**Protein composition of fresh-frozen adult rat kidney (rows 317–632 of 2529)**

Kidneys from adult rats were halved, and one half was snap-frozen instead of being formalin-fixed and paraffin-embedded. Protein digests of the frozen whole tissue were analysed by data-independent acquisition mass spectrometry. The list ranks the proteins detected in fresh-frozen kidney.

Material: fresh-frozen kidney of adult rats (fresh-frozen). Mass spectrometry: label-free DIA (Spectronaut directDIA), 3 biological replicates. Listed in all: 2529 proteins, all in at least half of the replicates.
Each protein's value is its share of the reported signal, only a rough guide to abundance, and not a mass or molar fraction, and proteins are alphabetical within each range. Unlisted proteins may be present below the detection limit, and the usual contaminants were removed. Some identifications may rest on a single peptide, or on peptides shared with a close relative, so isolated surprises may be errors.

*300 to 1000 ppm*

| gene | protein |
| --- | --- |
| A1m | Alpha-1-macroglobulin |
| AABR07025928.1 |  |
| Acadvl | Very long-chain specific acyl-CoA dehydrogenase, mitochondrial |
| Acot1 | Acyl-coenzyme A thioesterase 1 |
| Acot2 | Acyl-coenzyme A thioesterase 2, mitochondrial |
| Acp1 | Low molecular weight phosphotyrosine protein phosphatase |
| Acsf2 | Medium-chain acyl-CoA ligase ACSF2, mitochondrial |
| Acss1 | Acetyl-coenzyme A synthetase |
| Acss3 | Acyl-CoA synthetase short-chain family member 3, mitochondrial |
| Actg1 | Actin, cytoplasmic 2 |
| Actr2 | Actin-related protein 2 |
| Actr3 | Actin-related protein 3 |
| Adh1 | Alcohol dehydrogenase 1 |
| Adh5 | Alcohol dehydrogenase class-3 |
| Adk | Adenosine kinase |
| Ahcyl2 | Adenosylhomocysteinase-like 2 |
| Ahsg | Alpha-2-HS-glycoprotein |
| Aifm1 | Apoptosis-inducing factor 1, mitochondrial |
| Ak3 | GTP:AMP phosphotransferase AK3, mitochondrial |
| Akr1c13 | Aldo-keto reductase family 1, member C13 |
| Akr1c3l1 | Aldo-keto reductase family 1 member C3-like 1 |
| Akr7a2 | Aflatoxin B1 aldehyde reductase member 2 |
| Aldh1l2 | 10-formyltetrahydrofolate dehydrogenase |
| Ambp | Protein AMBP |
| Anp32a | Acidic leucine-rich nuclear phosphoprotein 32 family member A |
| Anxa1 | Annexin A1 |
| Anxa5 | Annexin A5 |
| Anxa6 | Annexin |
| Ap2a2 | AP-2 complex subunit alpha-2 |
| Ap2m1 | AP-2 complex subunit mu |
| Apmap | Adipocyte plasma membrane-associated protein |
| Apoa1 | Apolipoprotein A-I |
| Apoe | Apolipoprotein E |
| Aprt | Adenine phosphoribosyltransferase |
| Arhgdia | Rho GDP-dissociation inhibitor 1 |
| Arpc4 | Actin-related protein 2/3 complex subunit 4 |
| Asl | Argininosuccinate lyase |
| Atox1 | Copper transport protein ATOX1 |
| Atp2a1 | Sarcoplasmic/endoplasmic reticulum calcium ATPase 1 |
| Atp5mg | ATP synthase F(0) complex subunit g, mitochondrial |
| Atp5mk | ATP synthase F(0) complex subunit k, mitochondrial |
| Atp5pd | ATP synthase peripheral stalk subunit d, mitochondrial |
| Atp5pf | ATP synthase peripheral stalk subunit F6, mitochondrial |
| Atp6v0a4 | V-type proton ATPase subunit a |
| Atp6v1f | V-type proton ATPase subunit F |
| Atp6v1g1 | V-type proton ATPase subunit G |
| Auh | Methylglutaconyl-CoA hydratase, mitochondrial |
| Bdh2 | Dehydrogenase/reductase SDR family member 6 |
| Blvra | Biliverdin reductase A |
| C3 | Complement C3 |
| Ca3 | Carbonic anhydrase 3 |
| Calm1/Calm2/Calm3 | Calmodulin-1 |
| Canx | Calnexin |
| Capzb | F-actin-capping protein subunit beta |
| Cbs | Cystathionine beta-synthase |
| Cct2 | T-complex protein 1 subunit beta |
| Cct3 | T-complex protein 1 subunit gamma |
| Cct5 | T-complex protein 1 subunit epsilon |
| Cct6a | T-complex protein 1 subunit zeta |
| Cct7 | T-complex protein 1 subunit eta |
| Cdc42 | Cell division control protein 42 homolog |
| Ces1d | Carboxylic ester hydrolase |
| Ces1f |  |
| Chchd3 | Coiled-coil-helix-coiled-coil-helix domain containing 3 |
| Chdh | Choline dehydrogenase, mitochondrial |
| Clta | Clathrin light chain A |
| Cmbl | Carboxymethylenebutenolidase homolog |
| Cmc1 | C-x(9)-C motif containing 1 |
| Col18a1 | Collagen alpha-1(XVIII) chain |
| Col6a1 | Collagen alpha-1(VI) chain |
| Col6a2 | Collagen alpha-2(VI) chain |
| Col6a3 | Collagen type VI alpha 3 chain |
| Cox6a1 | Cytochrome c oxidase subunit 6A1, mitochondrial |
| Cox7a2 | Cytochrome c oxidase subunit 7A2, mitochondrial |
| Crym | Ketimine reductase mu-crystallin |
| Cstb | Cystatin-B |
| Cth | Cystathionine gamma-lyase |
| Ctsb | Cathepsin B |
| Ctsd | Cathepsin D |
| Ctsh | Pro-cathepsin H |
| Ctsl | Procathepsin L |
| Ddc | Aromatic-L-amino-acid decarboxylase |
| Ddx19a | RNA helicase |
| Decr2 | Peroxisomal 2,4-dienoyl-CoA reductase [(3E)-enoyl-CoA-producing] |
| Dhrs4 | Dehydrogenase/reductase SDR family member 4 |
| Diablol1 | Diablo IAP-binding mitochondrial protein |
| Dmgdh | Dimethylglycine dehydrogenase, mitochondrial |
| Dpep1 | Dipeptidase 1 |
| Dpp4 | Dipeptidyl peptidase 4 |
| Dpp7 | Dipeptidyl peptidase 2 |
| Dpysl2 | Dihydropyrimidinase-related protein 2 |
| Ech1 | Delta(3,5)-Delta(2,4)-dienoyl-CoA isomerase, mitochondrial |
| Eci1 | Enoyl-CoA delta isomerase 1, mitochondrial |
| Eci2 | Enoyl-CoA delta isomerase 2 |
| Eci3 | Enoyl-CoA delta isomerase 2 |
| Eef1b2 | Elongation factor 1-beta |
| Eftud2 | 116 kDa U5 small nuclear ribonucleoprotein component |
| Ehd1 | EH domain-containing protein 1 |
| Ehhadh | Peroxisomal bifunctional enzyme |
| Enpep | Aminopeptidase |
| Epb41l3 | Erythrocyte membrane protein band 4.1-like 3 |
| Ephx1 | Epoxide hydrolase 1 |
| Esd | S-formylglutathione hydrolase |
| Etfdh | Electron transfer flavoprotein-ubiquinone oxidoreductase, mitochondrial |
| Fam151a | Protein FAM151A |
| Fasn | Fatty acid synthase |
| Fau | Small ribosomal subunit protein eS30 |
| Fdxr | NADPH:adrenodoxin oxidoreductase, mitochondrial |
| Fetub | Fetuin-B |
| Fga | Fibrinogen alpha chain |
| Fmo1 | Flavin-containing monooxygenase 1 |
| Fmo3 | Flavin-containing monooxygenase 3 |
| Fuca1 | Tissue alpha-L-fucosidase |
| Galm | Galactose mutarotase |
| Gc |  |
| Glo1 | Lactoylglutathione lyase |
| Glod5 | Glyoxalase domain containing 5 |
| Gls | Glutaminase kidney isoform, mitochondrial |
| Glul | Glutamine synthetase |
| Gnb2 | Guanine nucleotide-binding protein G(I)/G(S)/G(T) subunit beta-2 |
| Gnpda1 | Glucosamine-6-phosphate isomerase |
| Grpel1 | GrpE protein homolog 1, mitochondrial |
| Gsn | Gelsolin |
| Gsr | Glutathione reductase |
| Gss | Glutathione synthetase |
| Gsto1 | Glutathione S-transferase omega-1 |
| Gstz1 | Maleylacetoacetate isomerase |
| H1-0 | Histone H1.0 |
| Hagh | Hydroxyacylglutathione hydrolase, mitochondrial |
| Hba-a3 | Hemoglobin alpha, adult chain 3 |
| Hibadh | 3-hydroxyisobutyrate dehydrogenase, mitochondrial |
| Hmgb1 | High mobility group protein B1 |
| Hnrnpa3 | Heterogeneous nuclear ribonucleoprotein A3 |
| Hnrnpc | Heterogeneous nuclear ribonucleoprotein C |
| Hnrnpd | Heterogeneous nuclear ribonucleoprotein D0 |
| Hnrnpdl | Heterogeneous nuclear ribonucleoprotein D-like |
| Hnrnph1 | Heterogeneous nuclear ribonucleoprotein H2 |
| Hnrnpu | Heterogeneous nuclear ribonucleoprotein U |
| Hp | Haptoglobin |
| Hpd | 4-hydroxyphenylpyruvate dioxygenase |
| Hprt1 | Hypoxanthine-guanine phosphoribosyltransferase |
| Hpx | Hemopexin |
| Hspa4 | Heat shock 70 kDa protein 4 |
| Hspg2 | Basement membrane-specific heparan sulfate proteoglycan core protein |
| Idh3a | Isocitrate dehydrogenase [NAD] subunit alpha, mitochondrial |
| Idh3B | Isocitrate dehydrogenase [NAD] subunit beta, mitochondrial |
| Immt | MICOS complex subunit MIC60 |
| Ivd | Isovaleryl-CoA dehydrogenase, mitochondrial |
| Kgd4 | Alpha-ketoglutarate dehydrogenase subunit 4 |
| Khk | Ketohexokinase |
| Kyat1 | Kynurenine--oxoglutarate transaminase 1 |
| Lamp1 | Lysosome-associated membrane glycoprotein 1 |
| Lap3 | Cytosol aminopeptidase |
| Ldhd | Probable D-lactate dehydrogenase, mitochondrial |
| Lgmn | Legumain |
| Lmna | Lamin A/C |
| LOC134480579 | Large ribosomal subunit protein eL21 |
| LOC500846 | Uncharacterized protein |
| Lonp1 | Lon protease homolog, mitochondrial |
| Lrp2 | Low-density lipoprotein receptor-related protein 2 |
| Lrpprc | Leucine-rich PPR motif-containing protein, mitochondrial |
| Macroh2a1 | Core histone macro-H2A.1 |
| Mccc1 | Methylcrotonoyl-CoA carboxylase subunit alpha, mitochondrial |
| Mccc2 | Methylcrotonoyl-CoA carboxylase beta chain, mitochondrial |
| Miox | Inositol oxygenase |
| Mme | Neprilysin |
| Mpc1 | Mitochondrial pyruvate carrier 1 |
| Mpc2 | Mitochondrial pyruvate carrier 2 |
| Msra | Mitochondrial peptide methionine sulfoxide reductase |
| Mt-atp8 | ATP synthase F(0) complex subunit 8 |
| Mthfd1 | C-1-tetrahydrofolate synthase, cytoplasmic |
| Nap1l1 | Nucleosome assembly protein 1-like 1 |
| Naprt | Nicotinate phosphoribosyltransferase |
| Napsa | Napsin A aspartic peptidase |
| Ncl | Nucleolin |
| Ndrg1 | Protein NDRG1 |
| Ndufa10 | NADH dehydrogenase [ubiquinone] 1 alpha subcomplex subunit 10, mitochondrial |
| Ndufa2 | NADH dehydrogenase [ubiquinone] 1 alpha subcomplex subunit 2 |
| Ndufa3-ps3 | NADH dehydrogenase [ubiquinone] 1 alpha subcomplex subunit 3 |
| Ndufa7 | NADH dehydrogenase [ubiquinone] 1 alpha subcomplex subunit 7 |
| Ndufa8 | NADH dehydrogenase [ubiquinone] 1 alpha subcomplex subunit 8 |
| Ndufb10 | NADH dehydrogenase [ubiquinone] 1 beta subcomplex subunit 10 |
| Ndufb11 | NADH dehydrogenase [ubiquinone] 1 beta subcomplex subunit 11, mitochondrial |
| Ndufb5 | NADH dehydrogenase [ubiquinone] 1 beta subcomplex subunit 5, mitochondrial |
| Ndufb6 | NADH dehydrogenase [ubiquinone] 1 beta subcomplex subunit 6 |
| Ndufb9 | NADH dehydrogenase [ubiquinone] 1 beta subcomplex subunit 9 |
| Ndufs2 | NADH dehydrogenase [ubiquinone] iron-sulfur protein 2, mitochondrial |
| Ndufs4 | NADH dehydrogenase [ubiquinone] iron-sulfur protein 4, mitochondrial |
| Ndufs6 | NADH dehydrogenase [ubiquinone] iron-sulfur protein 6, mitochondrial |
| Ndufs7 |  |
| Nid1 | Nidogen 1 |
| Nit1 | Deaminated glutathione amidase |
| Obp3 | Alpha-2u globulin PGCL4 |
| Oplah | 5-oxoprolinase |
| Oscp1 |  |
| P4hb | Protein disulfide-isomerase |
| Pabpc1 | Polyadenylate-binding protein 1 |
| Pbld | Phenazine biosynthesis-like domain-containing protein |
| Pcbp1 | Poly(rC) binding protein 1 |
| Pcbp2 | Poly(rC) binding protein 2 |
| Pccb |  |
| Pdxk | Pyridoxal kinase |
| Pfn1 | Profilin-1 |
| Pgd | 6-phosphogluconate dehydrogenase, decarboxylating |
| Pgm1 |  |
| Pls1 | Plastin 1 |
| Pmpcb | Mitochondrial-processing peptidase subunit beta |
| Pnp | Purine nucleoside phosphorylase |
| Prss33 | Serine protease 33 |
| Psma1 | Proteasome subunit alpha type-1 |
| Psma4 | Proteasome subunit alpha type-4 |
| Psma7 | Proteasome subunit alpha type |
| Psmb1 | Proteasome subunit beta |
| Psme1 | Proteasome activator complex subunit 1 |
| Ptbp1 | Polypyrimidine tract-binding protein 1 |
| Ptges3 | Prostaglandin E synthase 3 |
| Pycr3 | Pyrroline-5-carboxylate reductase 3 |
| Rab1A | Ras-related protein Rab-1A |
| Rab5a | small monomeric GTPase |
| Rack1 | Small ribosomal subunit protein RACK1 |
| Rad50 | DNA repair protein RAD50 |
| Rala | Ras-related protein Ral-A |
| Ran | GTP-binding nuclear protein Ran |
| Rap1a | Ras-related protein Rap-1A |
| Rbp4 | Retinol-binding protein 4 |
| Rgn | Regucalcin |
| Rlc-a | Myosin regulatory light chain RLC-A |
| Rnh1 | Ribonuclease inhibitor |
| Rpl10-ps14 | Ribosomal protein L10, pseudogene 14 |
| Rpl10l |  |
| Rpl11 | Large ribosomal subunit protein uL5 |
| Rpl12 | Large ribosomal subunit protein uL11 |
| Rpl13 | Large ribosomal subunit protein eL13 |
| Rpl13a | Large ribosomal subunit protein uL13 |
| Rpl14 | Large ribosomal subunit protein eL14 |
| Rpl15 | Large ribosomal subunit protein eL15 |
| Rpl17 | Large ribosomal subunit protein uL22 |
| Rpl18 | Large ribosomal subunit protein eL18 |
| Rpl19 | Large ribosomal subunit protein eL19 |
| Rpl22 | Large ribosomal subunit protein eL22 |
| Rpl23a | Large ribosomal subunit protein uL23 |
| Rpl24 | Large ribosomal subunit protein eL24 |
| Rpl27 | Large ribosomal subunit protein eL27 |
| Rpl27a | Large ribosomal subunit protein uL15 |
| Rpl3 | Large ribosomal subunit protein uL3 |
| Rpl31 | Large ribosomal subunit protein eL31 |
| Rpl32 | Large ribosomal subunit protein eL32 |
| Rpl35 | Large ribosomal subunit protein uL29 |
| Rpl35a | Large ribosomal subunit protein eL33 |
| Rpl5 | Large ribosomal subunit protein uL18 |
| Rpl7 | Large ribosomal subunit protein uL30 |
| Rpl9 | Large ribosomal subunit protein uL6 |
| Rplp0 | Large ribosomal subunit protein uL10 |
| Rplp2 | Large ribosomal subunit protein P2 |
| Rps11 | Small ribosomal subunit protein uS17 |
| Rps12l12 | 40S ribosomal protein S12 |
| Rps15a | Small ribosomal subunit protein uS8 |
| Rps17 | Small ribosomal subunit protein eS17 |
| Rps18 | Small ribosomal subunit protein uS13 |
| Rps19 | Small ribosomal subunit protein eS19 |
| Rps20 | Small ribosomal subunit protein uS10 |
| Rps21 | Small ribosomal subunit protein eS21 |
| Rps26l4 | 40S ribosomal protein S26 |
| Rps28 | Small ribosomal subunit protein eS28 |
| Rps7 | Small ribosomal subunit protein eS7 |
| Rps8 | Small ribosomal subunit protein eS8 |
| Rps9 | Small ribosomal subunit protein uS4 |
| S100a10 | Protein S100-A10 |
| Scp2 | Sterol carrier protein 2 |
| Scpep1 | Retinoid-inducible serine carboxypeptidase |
| Serpina3k | Serine protease inhibitor A3K |
| Serpina3l | Serine protease inhibitor A3L |
| Sfpq | Splicing factor proline/glutamine rich (Polypyrimidine tract binding protein associated) |
| Sfxn1 |  |
| Slc12a8 | Solute carrier family 12 member 8 |
| Slc22a6 | Solute carrier family 22 member 6 |
| Slc25a1 | Tricarboxylate transport protein, mitochondrial |
| Slc25a10 | Mitochondrial dicarboxylate carrier |
| Slc25a11 | Mitochondrial 2-oxoglutarate/malate carrier protein |
| Slc25a13 | Electrogenic aspartate/glutamate antiporter SLC25A13, mitochondrial |
| Slc3a1 | Amino acid transporter heavy chain SLC3A1 |
| Slc3a2 | Amino acid transporter heavy chain SLC3A2 |
| Snx3 | Sorting nexin-3 |
| Sri | ADAM metallopeptidase domain 22 |
| Srsf2 | Serine/arginine-rich splicing factor 2 |
| St13 | Hsc70-interacting protein |
| Suox | Sulfite oxidase, mitochondrial |
| Syncrip | Heterogeneous nuclear ribonucleoprotein Q |
| Tagln2 | Transgelin-2 |
| Taldo1 | Transaldolase |
| Tcp1 | T-complex protein 1 subunit alpha |
| Tgm2 | Protein-glutamine gamma-glutamyltransferase 2 |
| Tkfc | Triokinase/FMN cyclase |
| Tmlhe | Trimethyllysine dioxygenase, mitochondrial |
| Tmod2 | Tropomodulin-2 |
| Tmt1b | Thiol S-methyltransferase TMT1B |
| Tpm2 |  |
| Tuba1c | Tubulin alpha-1C chain |
| Tuba4a | Tubulin alpha-4A chain |
| Tubb2a | Tubulin beta-2A chain |
| Tubb3 | Tubulin beta-3 chain |
| Uba1 | Ubiquitin-like modifier-activating enzyme 1 |
| Ube2d3 | Ubiquitin-conjugating enzyme E2 D3 |
| Ube2n | Ubiquitin-conjugating enzyme E2 N |
| Ube2v1 | Ubiquitin conjugating enzyme E2 V1 |
| Ugp2 | UTP--glucose-1-phosphate uridylyltransferase |
| Ugt1a7c |  |
| Uqcrh | Cytochrome b-c1 complex subunit 6, mitochondrial |
| Uqcrq | Cytochrome b-c1 complex subunit 8 |
| Vat1 | Synaptic vesicle membrane protein VAT-1 homolog |
| Vcl | Vinculin |
| Vil1 |  |
| Vps35 | Vacuolar protein sorting-associated protein 35 |
| Xylb | Xylulose kinase |
| Ywhae | 14-3-3 protein epsilon |
| Ywhaz | 14-3-3 protein zeta/delta |